# pgp-4 – p-GlycoProtein related, Caenorhabditis elegans

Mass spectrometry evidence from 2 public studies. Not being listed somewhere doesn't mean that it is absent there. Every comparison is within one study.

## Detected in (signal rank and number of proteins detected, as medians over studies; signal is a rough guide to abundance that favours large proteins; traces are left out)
- young adult [no. 2000 of 4900 (1 study)]

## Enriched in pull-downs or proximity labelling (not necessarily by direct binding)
- SUTU-7::TurboID pull-down vs SEC-61.B TurboID control [streptavidin pull-downs of biotinylated proteins from whole L4/young adult Caenorhabditis elegans MP3 strain]: 2.7x (n=3)
- SUTU-7::TurboID pull-down in maco-1 mutant vs SEC-61.B TurboID control [streptavidin pull-downs of biotinylated proteins from whole L4/young adult Caenorhabditis elegans MP3 strain]: 3.9x (n=3)